## Protein changes when human iPSCs are differentiated into hepatocyte-like cells (1 to 348 of 3832)

Unedited human induced pluripotent stem cells were compared with hepatocyte-like cells derived from them. Differentiation went through definitive endoderm (Activin A) and hepatic endoderm (DMSO) to maturation in medium containing HGF, oncostatin M, dexamethasone, insulin and fetal bovine serum. The two states therefore differ in culture conditions as well as in cell identity. Whole-cell proteins were measured by label-free data-independent mass spectrometry.

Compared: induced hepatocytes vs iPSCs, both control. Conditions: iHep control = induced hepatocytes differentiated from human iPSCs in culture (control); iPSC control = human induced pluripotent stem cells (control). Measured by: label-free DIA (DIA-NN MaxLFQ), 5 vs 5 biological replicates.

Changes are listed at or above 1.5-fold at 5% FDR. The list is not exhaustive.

Of 6419 proteins compared, 1847 were higher and 1985 lower in “iHep control” than in “iPSC control”.

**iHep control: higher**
gene,description,fold_change
ABAT,"4-aminobutyrate aminotransferase, mitochondrial",57×
PLIN2,Perilipin-2,32×
GATM,"Glycine amidinotransferase, mitochondrial",32×
B4GALT5,"Beta-1,4-galactosyltransferase 5",31×
DUSP9,Dual specificity protein phosphatase 9,31×
CTSB,Cathepsin B,29×
AGPAT3,1-acyl-sn-glycerol-3-phosphate acyltransferase gamma,28×
ALDH6A1,"Methylmalonate-semialdehyde/malonate-semialdehyde dehydrogenase [acylating], mitochondrial",28×
REEP6,Receptor expression-enhancing protein 6,26×
ANXA2,Annexin A2,24×
FMOD,Fibromodulin,23×
S100A14,Protein S100-A14,22×
GSTK1,Glutathione S-transferase kappa 1,21×
VIL1,Villin-1,20×
AHNAK,Neuroblast differentiation-associated protein AHNAK,19×
S100A10,Protein S100-A10,19×
GLUL,Glutamine synthetase,16×
CD99,CD99 antigen,16×
COL18A1,Collagen alpha-1(XVIII) chain,16×
CLIC6,Chloride intracellular channel protein 6,16×
CHDH,"Choline dehydrogenase, mitochondrial",15×
IL6ST,Interleukin-6 receptor subunit beta,15×
RAB25,Ras-related protein Rab-25,15×
ACOT2,"Acyl-coenzyme A thioesterase 2, mitochondrial",14×
SLC25A20,Mitochondrial carnitine/acylcarnitine carrier protein,14×
ACAA1,"3-ketoacyl-CoA thiolase, peroxisomal",14×
STX12,Syntaxin-12,14×
ACSF2,"Medium-chain acyl-CoA ligase ACSF2, mitochondrial",14×
PVR,Poliovirus receptor,13×
CTSH,Pro-cathepsin H,13×
CRELD1,Protein disulfide isomerase CRELD1,13×
HDHD3,Haloacid dehalogenase-like hydrolase domain-containing protein 3,13×
LGALS3,Galectin-3,13×
P4HA1,Prolyl 4-hydroxylase subunit alpha-1,13×
SIDT2,SID1 transmembrane family member 2,13×
TMEM120A,Transmembrane protein 120A,13×
RPS6KA3,Ribosomal protein S6 kinase alpha-3,13×
ALDH2,"Aldehyde dehydrogenase, mitochondrial",13×
CAMK2D,Calcium/calmodulin-dependent protein kinase type II subunit delta,12×
AKR1C3,Aldo-keto reductase family 1 member C3,12×
TUBB4A,Tubulin beta-4A chain,12×
ENDOD1,Endonuclease domain-containing 1 protein,12×
IGSF1,Immunoglobulin superfamily member 1,12×
CAT,Catalase,12×
NQO1,NAD(P)H dehydrogenase [quinone] 1,12×
S100A13,Protein S100-A13,12×
EHHADH,Peroxisomal bifunctional enzyme,12×
SMPD1,Sphingomyelin phosphodiesterase,12×
ADAM9,Disintegrin and metalloproteinase domain-containing protein 9,11×
GSN,Gelsolin,11×
ACSL1,Long-chain-fatty-acid--CoA ligase 1,11×
CA4,Carbonic anhydrase 4,11×
GNS,N-acetylglucosamine-6-sulfatase,11×
ASAH1,Acid ceramidase,11×
COL4A2,Collagen alpha-2(IV) chain,11×
PLCD1,"1-phosphatidylinositol 4,5-bisphosphate phosphodiesterase delta-1",11×
MPC2,Mitochondrial pyruvate carrier 2,11×
ACADS,"Short-chain specific acyl-CoA dehydrogenase, mitochondrial",10×
PTGR1,Prostaglandin reductase 1,10×
ABCG2,Broad substrate specificity ATP-binding cassette transporter ABCG2,10×
ABHD6,Monoacylglycerol lipase ABHD6,10×
COL4A1,Collagen alpha-1(IV) chain,9.9×
DPP7,Dipeptidyl peptidase 2,9.8×
CRAT,Carnitine O-acetyltransferase,9.8×
BIN1,Myc box-dependent-interacting protein 1,9.8×
MAOB,Amine oxidase [flavin-containing] B,9.7×
FN1,Fibronectin,9.7×
PC,"Pyruvate carboxylase, mitochondrial",9.4×
PDIA5,Protein disulfide-isomerase A5,9.4×
GLUD1,"Glutamate dehydrogenase 1, mitochondrial",9.2×
RIT1,GTP-binding protein Rit1,9.2×
ACOT1,Acyl-coenzyme A thioesterase 1,9.2×
DEPTOR,DEP domain-containing mTOR-interacting protein,9.1×
KRT19,"Keratin, type I cytoskeletal 19",9.1×
TPD52L1,Tumor protein D53,9.1×
ACADSB,"Short/branched chain specific acyl-CoA dehydrogenase, mitochondrial",8.9×
LPGAT1,Acyl-CoA:lysophosphatidylglycerol acyltransferase 1,8.9×
CDH2,Cadherin-2,8.9×
MACROD1,ADP-ribose glycohydrolase MACROD1,8.8×
TSPAN13,Tetraspanin-13,8.5×
ALDH1A1,Aldehyde dehydrogenase 1A1,8.5×
ICAM1,Intercellular adhesion molecule 1,8.4×
PDZK1,Na(+)/H(+) exchange regulatory cofactor NHE-RF3,8.4×
ITGA5,Integrin alpha-5,8.3×
HOOK3,Protein Hook homolog 3,8.1×
B4GALT1,"Beta-1,4-galactosyltransferase 1",8.1×
ATP7B,Copper-transporting ATPase 2,8.1×

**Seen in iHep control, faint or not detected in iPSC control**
gene,description,replicates_detected
GSTA1,Glutathione S-transferase A1,5/5
ANPEP,Aminopeptidase N,5/5
CYP1B1,Cytochrome P450 1B1,5/5
NDRG1,Protein NDRG1,5/5
STBD1,Starch-binding domain-containing protein 1,5/5
SIAE,Sialate O-acetylesterase,5/5
FTCD,Formimidoyltransferase-cyclodeaminase,5/5
SLC67A1,Solute carrier family 67 member A1,5/5
ABCC3,ATP-binding cassette sub-family C member 3,5/5
AKR1C2,Aldo-keto reductase family 1 member C2,5/5
SLC19A3,Thiamine transporter 2,5/5
DGAT1,Diacylglycerol O-acyltransferase 1,5/5
MYL4,Myosin light chain 4,5/5
S100A6,Protein S100-A6,5/5
FMO5,Flavin-containing monooxygenase 5,5/5
CYP1A1,Cytochrome P450 1A1,5/5
REEP1,Receptor expression-enhancing protein 1,5/5
VCAM1,Vascular cell adhesion protein 1,5/5
PTPRM,Receptor-type tyrosine-protein phosphatase mu,5/5
ASGR1,Asialoglycoprotein receptor 1,5/5
UGT1A6,UDP-glucuronosyltransferase 1A6,5/5
GPX2,Glutathione peroxidase 2,5/5
ACSL5,Long-chain-fatty-acid--CoA ligase 5,5/5
MST1,Hepatocyte growth factor-like protein,5/5
SLC2A5,"Solute carrier family 2, facilitated glucose transporter member 5",5/5
ACAD11,Acyl-CoA dehydrogenase family member 11,5/5
SAR1B,Small COPII coat GTPase SAR1B,5/5
DUOXA2,Dual oxidase maturation factor 2,5/5
HPGD,15-hydroxyprostaglandin dehydrogenase [NAD(+)],5/5
SULT1A1,Sulfotransferase 1A1,5/5
H6PD,GDH/6PGL endoplasmic bifunctional protein,5/5
LCT,Lactase/phlorizin hydrolase,5/5
TIMP3,Metalloproteinase inhibitor 3,5/5
FBP1,"Fructose-1,6-bisphosphatase 1",5/5
CAPN2,Calpain-2 catalytic subunit,5/5
HEPH,Hephaestin,5/5
GPC6,Glypican-6,5/5
ACTG2,"Actin, gamma-enteric smooth muscle",5/5
GPD1,"Glycerol-3-phosphate dehydrogenase [NAD(+)], cytoplasmic",5/5
HAVCR1,Hepatitis A virus cellular receptor 1,5/5
P2RX4,P2X purinoceptor 4,5/5
ITGB6,Integrin beta-6,5/5
SLC1A3,Excitatory amino acid transporter 1,5/5
ASRGL1,Isoaspartyl peptidase/L-asparaginase,5/5
ACOX2,Peroxisomal acyl-coenzyme A oxidase 2,5/5
MAT1A,S-adenosylmethionine synthase isoform type-1,5/5
SLC7A7,Y+L amino acid transporter 1,5/5
SFXN3,Sideroflexin-3,5/5
CUBN,Cubilin,5/5
CDKN1C,Cyclin-dependent kinase inhibitor 1C,5/5
ECHDC2,"Enoyl-CoA hydratase domain-containing protein 2, mitochondrial",5/5
CPQ,Carboxypeptidase Q,5/5
IGFBP7,Insulin-like growth factor-binding protein 7,5/5
ALOX5,Polyunsaturated fatty acid 5-lipoxygenase,5/5
AADAT,"Kynurenine/alpha-aminoadipate aminotransferase, mitochondrial",5/5
THBD,Thrombomodulin,5/5
MBNL3,Muscleblind-like protein 3,5/5
MELTF,Melanotransferrin,5/5
WLS,Protein wntless homolog,5/5
APOL2,Apolipoprotein L2,5/5
HSPA12A,Heat shock 70 kDa protein 12A,5/5
GSTM3,Glutathione S-transferase Mu 3,5/5
KBTBD11,Kelch repeat and BTB domain-containing protein 11,5/5
FKBP9,Peptidyl-prolyl cis-trans isomerase FKBP9,5/5
ENTPD5,Nucleoside diphosphate phosphatase ENTPD5,5/5
EPS8L3,Epidermal growth factor receptor kinase substrate 8-like protein 3,5/5
GJB1,Gap junction beta-1 protein,5/5
SARG,Specifically androgen-regulated gene protein,5/5
ANO1,Anoctamin-1,5/5
IGFBP3,Insulin-like growth factor-binding protein 3,5/5
SLCO2B1,Solute carrier organic anion transporter family member 2B1,5/5
GDAP2,Ganglioside-induced differentiation-associated protein 2,5/5
ALDH1L1,Cytosolic 10-formyltetrahydrofolate dehydrogenase,5/5
CST1,Cystatin-SN,5/5
A1CF,APOBEC1 complementation factor,5/5
PLEKHA6,Pleckstrin homology domain-containing family A member 6,5/5
AMN,Protein amnionless,5/5
HSD17B2,17-beta-hydroxysteroid dehydrogenase type 2,5/5
HNF4A,Hepatocyte nuclear factor 4-alpha,5/5
GCHFR,GTP cyclohydrolase 1 feedback regulatory protein,5/5
GLYCTK,Glycerate kinase,5/5
CLMP,CXADR-like membrane protein,5/5
SOAT1,Sterol O-acyltransferase 1,5/5
NAALAD2,N-acetylated-alpha-linked acidic dipeptidase 2,5/5
TM7SF2,Delta(14)-sterol reductase TM7SF2,5/5
PSAPL1,Proactivator polypeptide-like 1,5/5
HSPB8,Heat shock protein beta-8,5/5

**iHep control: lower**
gene_name,description,fold_change
ECT2,Protein ECT2,28×
RPL22L1,Ribosomal protein eL22-like,20×
PCSK9,Proprotein convertase subtilisin/kexin type 9,17×
ZNF483,Zinc finger protein 483,15×
MCM7,DNA replication licensing factor MCM7,13×
MCM2,DNA replication licensing factor MCM2,12×
MDN1,Midasin,12×
MCM6,DNA replication licensing factor MCM6,12×
KPNA2,Importin subunit alpha-1,12×
SALL2,Sal-like protein 2,11×
PASK,PAS domain-containing serine/threonine-protein kinase,11×
MCM3,DNA replication licensing factor MCM3,10×
MFAP2,Microfibrillar-associated protein 2,10×
NFXL1,NF-X1-type zinc finger protein NFXL1,10×
N4BP3,NEDD4-binding protein 3,9.9×
L1TD1,LINE-1 type transposase domain-containing protein 1,9.4×
CD320,CD320 antigen,9.3×
GJA1,Gap junction alpha-1 protein,9.3×
SINHCAF,SIN3-HDAC complex-associated factor,9.1×
FADS2,Acyl-CoA 6-desaturase,9.1×
MCM4,DNA replication licensing factor MCM4,8.8×
CRABP1,Cellular retinoic acid-binding protein 1,8.7×
MCM5,DNA replication licensing factor MCM5,8.6×
IMPDH1,Inosine-5'-monophosphate dehydrogenase 1,8.3×
DSCC1,Sister chromatid cohesion protein DCC1,8.2×
DNAJB6,DnaJ homolog subfamily B member 6,7.8×
SCD,Stearoyl-CoA desaturase,7.8×
LIG1,DNA ligase 1,7.6×
KDM2B,Lysine-specific demethylase 2B,7.5×
RCC2,Protein RCC2,7.5×
FZD7,Frizzled-7,7.4×
MT1X,Metallothionein-1X,7.4×
DUT,"Deoxyuridine 5'-triphosphate nucleotidohydrolase, mitochondrial",7.3×
PCNA,Proliferating cell nuclear antigen,7.3×
BEND3,BEN domain-containing protein 3,7.1×
PFAS,Phosphoribosylformylglycinamidine synthase,6.9×
RIOK2,Serine/threonine-protein kinase RIO2,6.9×
CECR2,Chromatin remodeling regulator CECR2,6.9×
MKI67,Proliferation marker protein Ki-67,6.8×
NPM3,Nucleoplasmin-3,6.8×
ARHGEF17,Rho guanine nucleotide exchange factor 17,6.8×
PIPOX,Peroxisomal sarcosine oxidase,6.8×
ZNF48,Zinc finger protein 48,6.8×
SLC39A10,Zinc transporter ZIP10,6.8×
ASNS,Asparagine synthetase [glutamine-hydrolyzing],6.7×
THAP11,THAP domain-containing protein 11,6.7×
SLC7A11,Cystine/glutamate transporter,6.5×
DNAAF5,Dynein axonemal assembly factor 5,6.5×
CDKN2AIPNL,CDKN2AIP N-terminal-like protein,6.2×
UTP20,Small subunit processome component 20 homolog,5.9×
RIF1,Telomere-associated protein RIF1,5.9×
ZNF146,Zinc finger protein OZF,5.9×
PPAT,Amidophosphoribosyltransferase,5.9×
SMC2,Structural maintenance of chromosomes protein 2,5.9×
CKMT1A,"Creatine kinase U-type, mitochondrial",5.9×
CLN6,Ceroid-lipofuscinosis neuronal protein 6,5.9×
PRKAR2B,cAMP-dependent protein kinase type II-beta regulatory subunit,5.7×
SYF2,Pre-mRNA-splicing factor SYF2,5.7×
SEMA6A,Semaphorin-6A,5.7×
CYP2S1,Cytochrome P450 2S1,5.7×
ZNF649,Zinc finger protein 649,5.6×
ARMCX4,Armadillo repeat-containing X-linked protein 4,5.5×
ECD,Protein ecdysoneless homolog,5.5×
ZNF460,Zinc finger protein 460,5.5×
MTHFD2,"Bifunctional methylenetetrahydrofolate dehydrogenase/cyclohydrolase, mitochondrial",5.4×
DPPA4,Developmental pluripotency-associated protein 4,5.4×
NASP,Nuclear autoantigenic sperm protein,5.4×
ZCCHC7,Zinc finger CCHC domain-containing protein 7,5.3×
SV2A,Synaptic vesicle glycoprotein 2A,5.3×
ZNF90,Zinc finger protein 90,5.2×
GPC4,Glypican-4,5.2×
ALPL,"Alkaline phosphatase, tissue-nonspecific isozyme",5.2×
BRMS1,Breast cancer metastasis-suppressor 1,5.2×
DCAF16,DDB1- and CUL4-associated factor 16,5.1×
POLR1E,DNA-directed RNA polymerase I subunit RPA49,5.1×
ZNF3,Zinc finger protein 3,5.1×
DNMT1,DNA (cytosine-5)-methyltransferase 1,5×
NFX1,Transcriptional repressor NF-X1,5×
RBIS,Ribosomal biogenesis factor,5×
SALL1,Sal-like protein 1,4.9×
ZNF345,Zinc finger protein 345,4.9×
DDX21,Nucleolar RNA helicase 2,4.9×
MCAM,Cell surface glycoprotein MUC18,4.8×
POLR1G,DNA-directed RNA polymerase I subunit RPA34,4.8×
TWSG1,Twisted gastrulation protein homolog 1,4.8×
HYPK,Huntingtin-interacting protein K,4.8×
ZNF141,Zinc finger protein 141,4.8×

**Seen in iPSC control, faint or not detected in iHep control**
gene,protein,replicates_detected
THY1,Thy-1 membrane glycoprotein,5/5
FAN1,Fanconi-associated nuclease 1,4/5
FGF2,Fibroblast growth factor 2,5/5
CDK1,Cyclin-dependent kinase 1,5/5
HELLS,Lymphoid-specific helicase,5/5
CEP85L,Centrosomal protein of 85 kDa-like,4/5
SAP30,Histone deacetylase complex subunit SAP30,5/5
SLC7A3,Cationic amino acid transporter 3,5/5
UBE2S,Ubiquitin-conjugating enzyme E2 S,5/5
POU5F1,"POU domain, class 5, transcription factor 1",5/5
SFRP2,Secreted frizzled-related protein 2,5/5
GDF3,Growth/differentiation factor 3,5/5
CKS2,Cyclin-dependent kinases regulatory subunit 2,5/5
CRIPTO,Protein Cripto,5/5
EDIL3,EGF-like repeat and discoidin I-like domain-containing protein 3,5/5
SLC38A2,Sodium-coupled neutral amino acid symporter 2,5/5
PIMREG,Protein PIMREG,5/5
ZNF101,Zinc finger protein 101,5/5
ATP1A3,Sodium/potassium-transporting ATPase subunit alpha-3,5/5
SALL3,Sal-like protein 3,5/5
SORL1,Sortilin-related receptor,5/5
PLK1,Serine/threonine-protein kinase PLK1,5/5
LRRN1,Leucine-rich repeat neuronal protein 1,5/5
ADD2,Beta-adducin,5/5
POLA1,DNA polymerase alpha catalytic subunit,5/5
GFPT2,Glutamine--fructose-6-phosphate aminotransferase [isomerizing] 2,5/5
CDC20,Cell division cycle protein 20 homolog,5/5
KIF22,Kinesin-like protein KIF22,5/5
KIF2C,Kinesin-like protein KIF2C,5/5
JARID2,Protein Jumonji,5/5
CENPE,Centromere-associated protein E,5/5
CDK4,Cyclin-dependent kinase 4,5/5
TTK,Dual specificity protein kinase TTK,5/5
AURKB,Aurora kinase B,5/5
DNMT3B,DNA (cytosine-5)-methyltransferase 3B,5/5
SMC4,Structural maintenance of chromosomes protein 4,5/5
CDC123,Translation initiation factor eIF2 assembly protein,5/5
PTPRZ1,Receptor-type tyrosine-protein phosphatase zeta,5/5
SLC4A2,Anion exchange protein 2,5/5
IVNS1ABP,Influenza virus NS1A-binding protein,5/5
SPRY4,Protein sprouty homolog 4,5/5
HSD17B7,3-keto-steroid reductase/17-beta-hydroxysteroid dehydrogenase 7,5/5
CFAP298,Cilia- and flagella-associated protein 298,5/5
UTF1,Undifferentiated embryonic cell transcription factor 1,5/5
TACC3,Transforming acidic coiled-coil-containing protein 3,5/5
CHEK1,Serine/threonine-protein kinase Chk1,5/5
DHFR,Dihydrofolate reductase,5/5
ZSCAN10,Zinc finger and SCAN domain-containing protein 10,5/5
LTV1,Protein LTV1 homolog,5/5
RRM2,Ribonucleoside-diphosphate reductase subunit M2,5/5
MCUB,"Calcium uniporter regulatory subunit MCUb, mitochondrial",5/5
POLA2,DNA polymerase alpha subunit B,5/5
KIF20A,Kinesin-like protein KIF20A,5/5
ORC6,Origin recognition complex subunit 6,5/5
PRIM2,DNA primase large subunit,5/5
KIF20B,Kinesin-like protein KIF20B,5/5
UBE2C,Ubiquitin-conjugating enzyme E2 C,5/5
SPC24,Kinetochore protein Spc24,5/5
B3GNT7,"UDP-GlcNAc:betaGal beta-1,3-N-acetylglucosaminyltransferase 7",5/5
ADGRG2,Adhesion G-protein coupled receptor G2,5/5
NCAPD2,Condensin complex subunit 1,5/5
PRIM1,DNA primase small subunit,5/5
KLHL9,Kelch-like protein 9,4/5
TPX2,Targeting protein for Xklp2,5/5
TRIM59,Tripartite motif-containing protein 59,5/5
CCNB1,G2/mitotic-specific cyclin-B1,5/5
SLC6A6,Sodium- and chloride-dependent taurine transporter,4/5
KIF11,Kinesin-like protein KIF11,5/5
GRPEL2,"GrpE protein homolog 2, mitochondrial",5/5
SMPDL3B,Acid sphingomyelinase-like phosphodiesterase 3b,5/5
CKS1B,Cyclin-dependent kinases regulatory subunit 1,5/5
ZNF589,Zinc finger protein 589,5/5
RUNX1T1,Protein CBFA2T1,5/5
PUS7,Pseudouridylate synthase 7 homolog,5/5
WASF1,Actin-binding protein WASF1,4/5
SRFBP1,Serum response factor-binding protein 1,5/5
TCEAL8,Transcription elongation factor A protein-like 8,5/5
SIRT1,NAD-dependent protein deacetylase sirtuin-1,5/5
VSNL1,Visinin-like protein 1,5/5
GINS2,DNA replication complex GINS protein PSF2,5/5
OGFOD1,Prolyl 3-hydroxylase OGFOD1,5/5
HIKESHI,Protein Hikeshi,5/5
KIF4A,Chromosome-associated kinesin KIF4A,5/5
LCK,Tyrosine-protein kinase Lck,5/5
RBPJ,Recombining binding protein suppressor of hairless,5/5
GAP43,Neuromodulin,5/5
HIP1,Huntingtin-interacting protein 1,5/5

The pluripotency proteins POU5F1, GDF3 and L1TD1 fall or become undetected after differentiation. So do the replication licensing MCM proteins and CDK1, which fits a shift away from rapid proliferation. Proteins that rise include fatty acid and carnitine-handling enzymes such as ACOT2, SLC25A20, ACAA1 and ACADL, as well as detoxification proteins such as GSTA1 and ABCC3, in keeping with an early hepatic program.